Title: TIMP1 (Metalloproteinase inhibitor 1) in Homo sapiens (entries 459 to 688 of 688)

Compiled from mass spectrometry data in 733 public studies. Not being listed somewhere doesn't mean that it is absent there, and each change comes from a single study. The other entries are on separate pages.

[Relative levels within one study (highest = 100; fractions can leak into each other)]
• hepatic stellate cells 100, liver sinusoidal endothelial cells 76, Kupffer cells 7
• RKO cells 100, HT-29 cells 45, induced pluripotent stem cells 18
• RPMI-7951 cells 100, SH-4 cells 85, SK-MEL-3 cells 85, G-361 cells 53, down to SK-MEL-1 cells 28
• CCRF-CEM cells 100, TALL-104 cells 72, ALL-SIL cells 32, DND-41 cells 31, down to 380 cells 6
• TT cells 100, KYSE-270 cells 58, SU.86.86 cells 45
• foreskin fibroblasts 100, 2102Ep cells 34
• iPSC-derived endothelial cells 100, HUVEC 43, induced pluripotent stem cells 20
• SNU-387 cells 100, HLE cells 71, HLF cells 63, SNU-182 cells 32, down to PLC/PRF/5 cells 8
• MIA PaCa-2 cells 100, HPAC cells 57, AsPC-1 cells 38, Panc 10.05 cells 26, down to SW1990 cells 10
• SNU-387 cells 100, HLE cells 73, HLF cells 63, SNU-182 cells 33, down to PLC/PRF/5 cells 8
• GIN8 cells membranes 100, GIN31 cells membranes 51, astrocytes membranes 40, GIN28 cells membranes 30
• K562 cells 100, MOLM-16 cells 90, NOMO-1 cells 48
• fractions of HEK293T cells: SEC61b-positive ER membrane vesicles 100, microsomes 42, whole 32
• fractions of MDA-MB-231 cells: motile vesicles 100, large extracellular vesicles 73, blebbisomes 73, small extracellular vesicles 31

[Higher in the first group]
• auranofin vs untreated control [human A375 melanoma cells]: 2.1-fold (n=3)
• tunicamycin vs untreated, in parental cells [human A375 melanoma cells]: quantified only in parental tunicamycin (n=3, technical repeats)
• gemcitabine (20 nM, 24 h) vs untreated [human A375 melanoma cells]: 1.7-fold (n=3)
• riboflavin-deficient vs 1 µM riboflavin medium, 144 h [human A375 melanoma cells]: 2.6-fold (n=5)
• CR-1-31-B (10 nM, 36 h) vs DMSO [human A375 melanoma cells]: 8.6-fold (n=4)
• COVID-19 pneumonia vs healthy donors [Top14 abundant-protein-depleted blood plasma from adult humans]: 4.3-fold (n=10)
• activated platelet-rich plasma vs platelet-poor plasma [blood plasma fractions of elderly patients after depletion of abundant proteins]: 2-fold (n=32)
• pulmonary arterial hypertension vs healthy control [blood plasma from adult humans]: 1.5-fold (n=76)
• ARDS vs healthy controls [serum from human adults]: 3.3-fold (n=5)
• DZNep vs vehicle, mock-infected [primary normal human bronchial epithelial cells (NHBE) grown in culture]: 2.1-fold (n=6)
• DZNep vs vehicle, SARS-CoV infected [primary normal human bronchial epithelial cells (NHBE) grown in culture]: 2.5-fold (n=6)
• tazemetostat vs DMSO, wild-type HIV-1 infection [human CD4+ T cells infected in vitro with wild-type HIV-1]: 1.7-fold (n=6)
• 1 µM Compound X (18 h) vs DMSO vehicle [primary human intrahepatic cholangiocytes grown in culture]: 1.5-fold (n=3)
• 3 µM Compound X (18 h) vs DMSO vehicle [primary human intrahepatic cholangiocytes grown in culture]: 1.7-fold (n=3)
• colon tumour vs non-tumour mucosa [extracellular vesicles isolated from the interstitium of human colon tissue]: 4.3-fold (n=10)
• goblet cells vs stem cells [goblet cells of human colon organoids grown in vitro vs stem cells of human colon organoids grown in vitro]: 1.6-fold (n=3)
• wild-type anastellin (30 µM, 24 h) vs untreated [conditioned basal media from primary human coronary artery smooth muscle cells]: 2.7-fold (n=3)
• L37AY40A mutant anastellin (30 µM, 24 h) vs untreated [conditioned basal media from primary human coronary artery smooth muscle cells]: 4.7-fold (n=3)
• covalent PIN1 inhibitor CL41 vs DMSO [cultured human cells]: 1.5-fold (n=2)
• Torin vs DMSO [cultured human cells (FamB set)]: 1.4-fold (n=4)
• Torin plus ATR inhibitor vs Torin alone [cultured human cells (FamB set)]: 1.4-fold (n=4)
• LIN28B siRNA vs non-targeting control siRNA [human Daoy medulloblastoma cells]: 4.7-fold (n=3)
• DTT vs no DTT, both with PDGF [human dermal fibroblasts]: 2-fold (n=3)
• conversion into adipocyte-like cells vs non-converted fibroblasts [normal human dermal fibroblasts cultured in vitro]: 3.7-fold (n=6)
• TXNIP knockout vs non-targeting control [serum-free conditioned medium (secretome) of human DLD1 colorectal cancer cells]: 1.5-fold (n=3)
• 10 uM niclosamide vs DMSO [human foreskin fibroblasts (HFF)]: quantified only in Niclosamide 10 (n=3, technical repeats)
• differentiated glioma cells vs glioma stem-like cells [conditioned medium of patient-derived human glioblastoma cell lines MGG4, MGG6 and MGG8]: 4.6-fold (n=3)
• YRDC knockdown vs control knockdown, both in high threonine medium [human GSC456 glioblastoma stem cells]: 1.7-fold (n=4)
• 40 µM berberine vs DMSO control [human HCT116 colon cancer cells]: quantified only in 40 µM berberine (n=3, technical repeats)
• KRAS G12D vs wild-type KRAS expression [human HEK293 Flp-In T-REx cells with tetracycline-induced KRAS-APEX2 fusion]: 3.3-fold (n=3)
• KRAS G13D vs wild-type KRAS expression [human HEK293 Flp-In T-REx cells with tetracycline-induced KRAS-APEX2 fusion]: 6.9-fold (n=3)
• AOX expression in COX6B1 knockout vs COX6B1 knockout [human HEK293 cells]: 1.8-fold (n=3)
• chronic heat stress 39 °C for 4 days vs 37 °C, wild type [human HEK293T cells]: 2.8-fold (n=3)
• chronic heat stress 39 °C for 4 days vs 37 °C, Hsp90α knockout [human HEK293T cells]: 2.1-fold (n=3)
• chronic heat stress 39 °C for 4 days vs 37 °C, Hsp90β knockout [human HEK293T cells]: 2.3-fold (n=3)
• PRMT6 knockout vs none, both in JMJD5 knockout cells [human HepG2 cells]: 1.8-fold (n=3)
• simvastatin (25 µM, 48 h) vs vehicle control [human HepG2 cells]: quantified only in simvastatin (n=3, technical repeats)
• testosterone, follistatin and myokine cocktail combined vs untreated [human embryonic stem cell-derived skeletal muscle myotubes (GENEA016 line) differentiated in culture]: 2.4-fold (n=3)
• elesclomol with CuCl2 vs vehicle (DMSO) [human HT-1080 fibrosarcoma cells]: 1.7-fold (n=3)
• RSL3 vs vehicle (DMSO) [human HT-1080 fibrosarcoma cells]: 1.6-fold (n=3)
• PHD2 and GSTP1 double knockout vs control [human HT29 colorectal cancer cells]: 1.9-fold (n=3)
• 10 mM FAC vs untreated [human Huh7 hepatoma cells]: 1.8-fold (n=4)
• replicative senescent vs proliferative [NP-40-insoluble fraction of human IMR90 lung fibroblasts]: 1.7-fold (n=4)
• replicative senescent vs proliferative, both ATP-supplemented [NP-40-insoluble fraction of human IMR90 lung fibroblasts]: 1.5-fold (n=4)
• Inflachromene (5 days) vs untreated [proliferative early-passage human IMR90 lung fibroblasts]: 1.9-fold (n=3)
• aneurysm tissue without thrombus vs control aorta [infrarenal abdominal aorta tissue from human adults]: 2.8-fold (n=5)
• iPSC-derived endothelial cells (day 21) vs undifferentiated iPSCs [human iPSC-derived endothelial cells vs human induced pluripotent stem cells]: 5.3-fold (n=3)
• day 17 of differentiation vs day 0 iPSCs [human Ff-I01 iPSCs differentiated into hepatocyte-like cells in 2D culture]: 4.8-fold (n=2)
• day 21 of differentiation vs day 0 iPSCs [human Ff-I01 iPSCs differentiated into hepatocyte-like cells in 2D culture]: 4.3-fold (n=3)
• basal-out suspension culture vs Matrigel culture, both in differentiation medium for 6 days [human jejunal enteroids derived from adult stem cells]: 2.4-fold (n=4)
• erdafitinib-resistant vs parental [human JMSU1 bladder cancer cells]: 2.2-fold (n=3)
• PMA vs untreated, in SNORD98-inactivated cells [human K562 cells with SNORD98 gene inactivated]: quantified only in SNORD98 KO PMA (n=4)
• PMA vs untreated, in SNORD91A-inactivated cells [human K562 cells with SNORD91A gene inactivated]: 5.4-fold (n=4)
• CDS2 knockout vs control sgRNA [human K562 leukemia cells]: 16-fold (n=4)
• ATP6V1E1 knockdown vs non-targeting control [lysosomes isolated by Lyso-IP from human K562 CRISPRi cells (total lysosomal extract)]: 12-fold (n=3)
• imatinib-resistant ImR vs parental K562, both drug-free [human K562 chronic myeloid leukemia cells and their imatinib-resistant derivative ImR]: 1.5-fold (n=4)
• 50 µM forskolin (24 h) vs ethanol solvent control [human KGN granulosa tumor cells]: 2.4-fold (n=3)
• TGF-β1 (96 h) vs untreated [culture medium of human kidney PDGFRβ+ mesenchymal cells]: 1.3-fold (n=3)
• hepatocellular carcinoma tumor vs adjacent non-tumor tissue [liver tissue from patients with hepatocellular carcinoma]: 4.9-fold (n=124)
• lymphocyte-rich hepatocellular carcinoma vs adjacent normal tissue [formalin-fixed paraffin-embedded liver tissue from patients with hepatocellular carcinoma]: 3.5-fold (n=13)
• lung tumor vs normal tumor-adjacent tissue [lung tissue of non-small cell lung cancer patients]: 3.1-fold (n=25)
• TGF-β1 vs untreated [human LX-2 hepatic stellate cell line lysates]: 4.9-fold (n=6)
• TGF-β1 vs untreated [conditioned medium of human LX-2 hepatic stellate cell line]: 3.5-fold (n=4)
• FGF2 (24 h) vs control [human MCF-7 breast cancer cells]: quantified only in FGF2 24 h (n=3)
• FGF4 (24 h) vs control [human MCF-7 breast cancer cells]: quantified only in FGF4 24 h (n=3)
• co-culture with neural progenitor cells vs spheroids alone [human MCF-7 breast cancer cells FACS-sorted from 3D spheroids]: 1.7-fold (n=4)
• palbociclib (7 days) vs DMSO, in serum-containing medium [human MDA-MB-231 breast cancer cells]: 1.4-fold (n=2)
• doxycycline-induced EWSR1-FLI1 knockdown vs untreated [human MHH-ES-1 Ewing sarcoma cells with doxycycline-inducible EWSR1-FLI1 shRNA]: 2.1-fold (n=3)
• baicalein vs control, both stimulated with TGF-β1 [human MRC-5 lung fibroblast cells]: 2.9-fold (n=3)
• TGFb1 (20 ng/ml, 5 h) vs untreated, both with control siRNA [conditioned medium of immortalized Duchenne muscular dystrophy human myotubes]: 3.6-fold (n=3)
• TGFb1 (20 ng/ml, 5 h) vs untreated, both with SETDB1 knockdown [conditioned medium of immortalized Duchenne muscular dystrophy human myotubes]: 2.4-fold (n=3)
• CDS2 knockout vs control sgRNA [human NCI-H2030 lung cancer cells]: 2-fold (n=4)
• HPV8-E7 wild type vs empty vector [culture supernatant of human N/TERT keratinocytes grown on fibronectin]: 1.7-fold (n=6)
• EZH2 inhibitor vs DMSO [human OCI-Ly8 diffuse large B cell lymphoma cells]: 2.9-fold (n=4)
• doxycycline-induced CDS2 knockout vs DMSO vehicle [human OMM2.5 uveal melanoma cells expressing Cas9 with a doxycycline-inducible CDS2 sgRNA]: 1.9-fold (n=3)
• wheldone (1 µM, 24 h) vs DMSO [human OV231 ovarian cancer cells]: 1.9-fold (n=3)
• wheldone (1 µM, 24 h) vs DMSO [human OV81.2 ovarian cancer cells]: 2.1-fold (n=3)
• JWJ-01-306 (5 days) vs DMSO [human pancreatic ductal adenocarcinoma cells]: 1.5-fold (n=3)
• PC3 prostate cancer cells vs benign RWPE-1 cells, both in MEM [human PC3 prostate cancer cells vs human RWPE-1 benign prostate epithelial cells]: quantified only in PC3 (n=3)
• 12 h after enzymatic dissociation vs undissociated monolayer [human induced pluripotent stem cell-derived retinal pigment epithelium monolayers]: 1.8-fold (n=3)
• 48 h after enzymatic dissociation vs undissociated monolayer [human induced pluripotent stem cell-derived retinal pigment epithelium monolayers]: 1.6-fold (n=3)
• postoperative atrial fibrillation vs postoperative sinus rhythm [right atrial appendage tissue of patients undergoing coronary artery bypass grafting]: 2.6-fold (n=5)
• 10 µM TBBPA vs DMSO (8 days) [in vitro differentiated human SGBS adipocytes]: 6.8-fold (n=4)
• 10 µM TCBPA vs DMSO (8 days) [in vitro differentiated human SGBS adipocytes]: 3-fold (n=4)
• retinoic acid in 10% FBS for 6 days vs undifferentiated [human SH-SY5Y neuroblastoma cells]: 2.3-fold (n=3)
• retinoic acid then retinoic acid plus TPA in 10% FBS for 6 days vs undifferentiated [human SH-SY5Y neuroblastoma cells]: 6.7-fold (n=3)
• retinoic acid in 3% FBS for 6 days vs undifferentiated [human SH-SY5Y neuroblastoma cells]: 3.6-fold (n=3)
• retinoic acid then retinoic acid plus TPA in 3% FBS for 6 days vs undifferentiated [human SH-SY5Y neuroblastoma cells]: 6.3-fold (n=3)
• 2 days after wounding vs 1 day after wounding [full-thickness skin biopsies from leg wounds of healthy older adults]: 1.6-fold (n=14)
• 7 days after wounding vs 1 day after wounding [full-thickness skin biopsies from leg wounds of healthy older adults]: 2.1-fold (n=14)
• CDS2 knockout vs control sgRNA [human SK-MEL-2 melanoma cells]: 2.6-fold (n=4)
• primary ciliary dyskinesia vs cystic fibrosis before therapy [sputum of adults and adolescents]: 1.6-fold (n=29)
• EZH2 inhibitor vs DMSO [human SU-DHL-6 diffuse large B cell lymphoma cells]: 1.5-fold (n=4)
• DOT1L inhibitor plus EZH2 inhibitor vs DMSO [human SU-DHL-6 diffuse large B cell lymphoma cells]: 1.7-fold (n=4)
• MZ1-resistant vs parental [human SUM159 breast cancer cells]: 7.2-fold (n=4)
• PMA-differentiated M0 macrophages vs undifferentiated THP-1 monocytes [PMA-differentiated human THP-1 macrophages vs human THP-1 cells]: 3.9-fold (n=3)
• tRNALeu(TAA) transfection vs no tRNA, both with 100 nM camptothecin [human TOV-112D ovarian cancer cells treated with transfection reagent]: 1.9-fold (n=3)
• 2% DMSO vs N2B27 medium without DMSO [human naive pluripotent stem cells differentiated in 2D culture toward trophectoderm]: 1.6-fold
• prostratin vs untreated [human U1 promonocytic cells latently infected with HIV-1]: 1.9-fold (n=3)
• Nutlin-3a (24 h) vs DMSO, in parental cells [human U2OS osteosarcoma cells]: 2.3-fold (n=10)
• Nutlin-3a (24 h) vs DMSO, in RFX7 knock-out cells [human U2OS osteosarcoma cells]: 2.5-fold (n=10)
• laminar vs oscillatory shear stress [human umbilical vein endothelial cells (HUVEC) cultured under flow or static conditions]: 2.2-fold (n=4)
• TBXT-inhibiting DARPin D4 vs control DARPin E3_5, both with non-targeting sgRNA [human UM-Chor1 chordoma cells expressing Cas9]: 2-fold (n=3)
• CKD stage 3 vs healthy controls [urine of adult people]: 4.9-fold (n=6)
• CKD stage 5 vs healthy controls [urine of adult people]: 9.3-fold (n=6)
• CKD stage 5 vs CKD stage 1 [urine of adult people]: 3.5-fold (n=9)
• recipients 4 weeks after transplantation vs donors before transplantation [urine of people in living kidney transplantation]: 3.6-fold (n=23)
• reconditioning with whole blood vs decellularized [tissue-engineered human veins]: 12-fold (n=15)
• 100 mM ethanol for 48 h vs untreated [human VL-17A cells (HepG2 derivative overexpressing alcohol dehydrogenase and CYP2E1)]: 1.6-fold (n=5)

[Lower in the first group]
• PeS-9 (4 µM, 48 h) vs DMSO vehicle [human 22Rv1 prostate cancer cells]: 2-fold (n=3)
• vemurafenib (24 h) vs untreated [human A375 melanoma cells]: 1.6-fold (n=3)
• A. baumannii outer membrane vesicles (100 μg/ml, 3 h) vs PBS [human A549 lung epithelial cells]: 5.9-fold (n=5)
• HSL siRNA knockdown vs control GFP siRNA [conditioned medium of human adipocytes differentiated in culture from adipose-derived stem cells]: 2.3-fold (n=8)
• osteogenic induction for 14 days vs growth medium (day 0), mock control cells [human ASC/TERT1 adipose-derived mesenchymal stem cells carrying an empty vector]: 2.4-fold (n=3)
• osteogenic induction for 14 days vs growth medium (day 0), control shRNA cells [human ASC/TERT1 adipose-derived mesenchymal stem cells carrying a control shRNA vector]: 4.5-fold (n=3)
• 7 days storage vs immediate processing, citrate tube [large extracellular vesicles isolated from blood plasma of healthy adults]: quantified only in Citrate 0 d (n=3)
• 4 months after COVID-19 vs acute phase [serum from human adults depleted of abundant proteins]: 1.6-fold (n=16)
• SARS-CoV-2 infection (24 h) vs mock [human Calu-3 cells]: 1.9-fold (n=3)
• 14 days of differentiation (PBS) vs undifferentiated [human neural stem cells differentiated in culture for 14 days vs human neural stem cells in culture]: quantified only in undifferentiated (n=3)
• rosiglitazone vs solvent control [adipocytes differentiated in culture from stromal vascular fraction cells of human subcutaneous adipose tissue]: 3.5-fold (n=7)
• late basophilic stage vs proerythroblast/early basophilic stage [FACS-sorted erythroid cells from in vitro differentiation of human CD34+ hematopoietic stem and progenitor cells]: 1.7-fold (n=4)
• doxycycline-induced EWSR1-FLI1 knockdown vs untreated [human EW-7 Ewing sarcoma cells with doxycycline-inducible EWSR1-FLI1 shRNA]: 2.2-fold (n=3)
• neoplastic parenchyma vs histologically healthy acinar parenchyma [microdissected parenchymal regions of pancreas from pancreatic ductal adenocarcinoma patients]: 2.2-fold (n=9)
• HSV-1 RF (3 h) vs mock [cytoplasmic fraction of primary human foreskin fibroblasts]: 3.6-fold (n=3)
• gefitinib-resistant HCC827/GR vs parental HCC827 [human HCC827 lung adenocarcinoma cells]: 2.6-fold (n=3)
• TGFB1 (10 ng/mL, 48 h) vs untreated [human HCCLM3 hepatocellular carcinoma cells]: 4.9-fold (n=3)
• auxin-induced UPF1 depletion (18 h) vs DMSO [human HCT116 cells with auxin-inducible degron-tagged UPF1]: 1.5-fold (n=5)
• hypoxia (1% O2, 1 week) vs normoxia (21% O2) [human HEK293 wild-type cells]: 1.8-fold (n=3)
• doxycycline-induced SPG7 E409Q vs uninduced (DMSO) [human HEK cells with inducible His-tagged SPG7]: 2.1-fold (n=5)
• 5 µM tebufenpyrad (24 h) vs DMSO solvent control [culture medium of differentiated human HepaRG cells]: 4.2-fold (n=3)
• 10 µM tebufenpyrad (24 h) vs DMSO solvent control [culture medium of differentiated human HepaRG cells]: 16-fold (n=3)
• 10 µM tebufenpyrad vs DMSO solvent control, 4 h [culture medium of differentiated human HepaRG cells]: 4-fold (n=3)
• 10 µM tebufenpyrad vs DMSO solvent control, 8 h [culture medium of differentiated human HepaRG cells]: 3.7-fold (n=3)
• 10 µM tebufenpyrad vs DMSO solvent control, 24 h [culture medium of differentiated human HepaRG cells]: 5.9-fold (n=3)
• JMJD5 knockout vs wild type [human HepG2 cells]: 1.8-fold (n=3)
• monkeypox virus infection (24 h) vs mock infection (24 h) [human HFF-1 foreskin fibroblast cells]: quantified only in mock 24 h (n=5)
• vaccinia virus 8 h vs 18 h mock [human HFFF-TERT fibroblasts]: 1.9-fold (n=3)
• vaccinia virus 12 h vs 18 h mock [human HFFF-TERT fibroblasts]: 3.1-fold (n=3)
• vaccinia virus 18 h vs 18 h mock [human HFFF-TERT fibroblasts]: 3.7-fold (n=3)
• vaccinia virus infection (18 h) vs mock [human HFFF-TERT fibroblasts, cell-surface glycoprotein enrichment]: 2-fold (n=2)
• MVA infection (2 h) vs mock-infected [human HFFF-TERT telomerase-immortalised foreskin fibroblasts]: 3-fold (n=2)
• MVA infection (4 h) vs mock-infected [human HFFF-TERT telomerase-immortalised foreskin fibroblasts]: 4.9-fold (n=2)
• MVA infection (8 h) vs mock-infected [human HFFF-TERT telomerase-immortalised foreskin fibroblasts]: 7.5-fold (n=2)
• MVA infection (12 h) vs mock-infected [human HFFF-TERT telomerase-immortalised foreskin fibroblasts]: 8.9-fold (n=2); this study has 2 more such comparisons
• venetoclax-azacitidine resistant subline vs parental [human HL-60 acute myeloid leukemia cells]: 1.8-fold (n=4)
• narciclasine (24 h) vs DMSO [human HMC3 microglial cells]: 2.9-fold (n=3)
• Torin2 (24 h) vs DMSO [human HMC3 microglial cells]: 1.8-fold (n=3)
• NCGC-6782 (1 µM, 24 h) vs DMSO [human HT-1080 cells]: 3-fold (n=4)
• 10 µM DUBTAC A1 (48 h) vs DMSO [human Huh7 cells]: 1.7-fold (n=3)
• Ngn2-induced neurons (18 days) vs hiPSCs [human hiPSC-derived Ngn2-induced neurons vs human hiPSCs]: 3.6-fold (n=2)
• day 7 of neuronal induction vs undifferentiated iPSCs [human iPSC-derived cells carrying doxycycline-inducible NGN2, cultured feeder-free]: quantified only in iPSC (n=3)
• iPSC 201B7 vs parental dermal fibroblasts [human induced pluripotent stem cells 201B7 vs human dermal fibroblasts HDF1388 in culture]: 8.7-fold (n=3)
• passage 0 vs day 17 of differentiation [human induced pluripotent stem cells differentiated into keratinocytes in culture]: quantified only in Day 17 (n=5)
• apical-out suspension culture vs Matrigel culture, both in differentiation medium for 6 days [human jejunal enteroids derived from adult stem cells]: 3.8-fold (n=4)
• 100 nM CG-428 (2 h) vs DMSO [human KM-12 colorectal cancer cells]: 1.8-fold (n=3)
• differentiation day 1 (24 h) vs proliferating myoblasts (day -1) [immortalized human KM155C25 skeletal muscle satellite cells]: 1.4-fold (n=3)
• differentiation day 2 (48 h) vs proliferating myoblasts (day -1) [immortalized human KM155C25 skeletal muscle satellite cells]: 1.8-fold (n=3)
• differentiation day 3 (72 h) vs proliferating myoblasts (day -1) [immortalized human KM155C25 skeletal muscle satellite cells]: 1.6-fold (n=3)
• differentiation day 4 (96 h) vs proliferating myoblasts (day -1) [immortalized human KM155C25 skeletal muscle satellite cells]: 1.4-fold (n=3)
• long-term estrogen-deprived (LTED) vs parental, both serum-starved and unstimulated [human MCF7 breast cancer cells]: quantified only in parental 0 min (n=3)
• tamoxifen-resistant (TAMR) vs parental, both serum-starved and unstimulated [human MCF7 breast cancer cells]: quantified only in parental 0 min (n=3)
• long-term estrogen-deprived (LTED) cells in their own estrogen-free medium vs parental cells in normal medium [human MCF7 breast cancer cells]: quantified only in parental (n=3)
• tamoxifen-resistant (TAMR) cells with 4-hydroxytamoxifen vs parental cells in normal medium [human MCF7 breast cancer cells]: quantified only in parental (n=3)
• palbociclib (7 days) vs DMSO [serum-free culture medium of human MDA-MB-231 breast cancer cells]: 1.3-fold (n=3)
• IFN-γ (24 h) vs no IFN-γ, both with PTP4A1 siRNA [human NCI-H1944 lung adenocarcinoma cells]: 1.9-fold (n=3)
• IFN-γ (48 h) vs no IFN-γ, both with PTP4A1 siRNA [human NCI-H1944 lung adenocarcinoma cells]: 1.7-fold (n=3)
• vvDD-IL15 vaccinia virus infection vs mock [human PANC-1 pancreatic carcinoma cells]: 1.6-fold (n=4)
• vvDD-IL2 vaccinia virus infection vs mock [human PANC-1 pancreatic carcinoma cells]: 1.7-fold (n=4)
• RMC-7977 (24 h) vs DMSO [human PANC-1 pancreatic cancer cells]: 2.2-fold (n=3)
• RMC-7977 (168 h) vs DMSO [human PANC-1 pancreatic cancer cells]: 2.7-fold (n=3)
• sotorasib (3 days) vs DMSO [human pancreatic ductal adenocarcinoma cells]: 2.9-fold (n=3)
• sotorasib (5 days) vs DMSO [human pancreatic ductal adenocarcinoma cells]: 2.5-fold (n=3)
• prostate cancer (all five grades pooled) vs benign prostatic hyperplasia [prostate tissue from men after radical prostatectomy]: 2.4-fold (n=5)
• enlarged cells vs contact-inhibited cells, both in palbociclib for 6 days [human RPE1 cells arrested in G1 with palbociclib]: 2.8-fold (n=3)
• rosiglitazone vs DMSO (4 days) [in vitro differentiated human SGBS adipocytes]: 1.8-fold (n=4)
• rosiglitazone vs DMSO (8 days) [in vitro differentiated human SGBS adipocytes]: 2.1-fold (n=3)
• 10 µM TBBPS vs DMSO (8 days) [in vitro differentiated human SGBS adipocytes]: 1.6-fold (n=4)
• EPEC-1 TirAA infection (2 h) vs uninfected [human SNU-C5 colorectal cancer cells]: 1.6-fold (n=2)
• postoperative leakage vs no leakage, day 1 after surgery [postoperative abdominal drain fluid from patients after pancreatic surgery]: 1.7-fold (n=14)
• MVA infection (4 h) vs mock-infected (4 h) [PMA-differentiated human THP-1 macrophages]: 4.6-fold (n=2)
• MVA infection (12 h) vs mock-infected (12 h) [PMA-differentiated human THP-1 macrophages]: 11-fold (n=2)
• MVA infection with cytosine arabinoside (12 h) vs mock-infected (12 h) [PMA-differentiated human THP-1 macrophages]: 9.6-fold (n=2)
• DON vs untreated [human U937 promonocytic cells]: 1.3-fold (n=3)

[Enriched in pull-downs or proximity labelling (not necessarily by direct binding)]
• AHA-labeled newly synthesized protein enrichment vs methionine-only negative control, both untreated [newly synthesized proteins enriched by click chemistry from culture medium of human A375 melanoma cells]: quantified only in AHA control (n=4)
• HA-calnexin pull-down vs HA tag alone, mock-infected [anti-HA pull-downs from human A549 cells constitutively expressing HA-tagged proteins]: 130-fold (n=4)
• 6psHA pull-down vs biotin alone [pull-downs with NeutrAvidin beads from lysates of human bone marrow stromal cells]: quantified only in 6psHA (n=5)
• biotinylated glycoproteins vs non-biotinylated background, parental cells [culture medium of human 293T cells]: 18-fold (n=4)
• biotinylated glycoproteins vs non-biotinylated background, TECPR2 mutant cells [culture medium of human 293T cells]: 15-fold (n=4)
• Ac4GalNAz-labelled pull-down vs vehicle (DMSO) pull-down [streptavidin pull-downs of newly synthesized extracellular matrix proteins from human NCI-H358 lung carcinoma cells grown in decellularized rat lung scaffolds]: quantified only in scaffold Ac4GalNAz (n=3)
• Ac4GalNAz-labelled pull-down vs vehicle (DMSO) pull-down [streptavidin pull-downs of newly synthesized extracellular matrix proteins from human NCI-H358 lung carcinoma cell tumoroids]: quantified only in tumoroid Ac4GalNAz (n=4)

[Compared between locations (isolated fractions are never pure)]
• embryonal carcinoma cells vs foreskin fibroblasts [Homo sapiens]: 2.6-fold lower (n=3)
• amniotic mesenchymal stem cell medium vs amniotic epithelial cell medium [Homo sapiens culture medium]: 26-fold higher (n=3)
• anion exchange late peak vs protein extract [guanidine-HCl extracts of thoracic aortic aneurysm tissue from patients]: quantified only in Protein extract (n=3)
• anion exchange early peak vs protein extract [guanidine-HCl extracts of thoracic aortic aneurysm tissue from patients]: quantified only in Protein extract (n=3)
• heparin cation exchange peak vs protein extract [guanidine-HCl extracts of thoracic aortic aneurysm tissue from patients]: 16-fold higher (n=4)
• extracellular vesicles vs neat plasma [Homo sapiens blood plasma]: 5.2-fold lower (n=2, technical repeats)
• CAF secretome vs colorectal cancer cell secretome [Homo sapiens culture medium]: 2-fold higher (n=9)
• cancer-associated fibroblasts vs cancer cell lines [Homo sapiens]: 6.4-fold higher (n=3)
• P1 subpopulation vs unfractionated bulk sEVs [Homo sapiens cardiac progenitor cells extracellular vesicles]: 2.2-fold lower (n=4)
• P3 vs P2 subpopulation [small extracellular vesicles from human cardiac progenitor cell cultures, SEC-separated]: 2.2-fold higher (n=4)
• membrane/organelle fraction vs cytosol, resting cells [Homo sapiens CD4+ T cells]: 1.9-fold higher (n=3)
• extracellular vesicles vs input CSF [Homo sapiens cerebrospinal fluid]: 4.9-fold lower (n=2, technical repeats)
• cultured fibroblasts vs cultured keratinocytes [Homo sapiens]: 3.3-fold higher (n=5)
• supermeres vs extracellular vesicle pellet, 2D culture [conditioned medium of human DiFi colorectal cancer cells]: quantified only in Supermere 2D (n=3)
• supermeres vs extracellular vesicle pellet, 3D culture [conditioned medium of human DiFi colorectal cancer cells]: 6.8-fold higher (n=3)
• nuclear vs cytoplasmic fraction, mock-infected [Homo sapiens foreskin fibroblasts]: 7.2-fold lower (n=3)
• HLE cells vs PH5CH hepatocytes [Homo sapiens]: 3.5-fold higher (n=3)
• MoVes vs small EVs [extracellular vesicles from human MDA-MB-231 breast cancer cells]: 3.3-fold higher (n=3)
• extracellular vesicle fraction vs soluble factor fraction [serum-free conditioned medium of human MRC5 lung fibroblasts]: 13-fold lower (n=5)
• islets vs exocrine tissue, non-pregnant [Homo sapiens]: 20-fold higher (n=6)
• stroma vs tumor epithelium [Homo sapiens]: 3.2-fold higher (n=15)
• PC3 vs 22RV1 cells, both vehicle controls in full medium [Homo sapiens]: 2.4-fold lower (n=2)
• RKO cells vs iPSCs [Homo sapiens]: 5.7-fold higher (n=3)
• subacromial bursa vs supraspinatus tendon [Homo sapiens]: 2.3-fold lower (n=7)
• fibroblast-like synoviocytes vs mesenchymal stromal cells [Homo sapiens]: 1.9-fold lower (n=5)
• synovial fluid vs blood plasma [Homo sapiens]: 14-fold higher (n=9)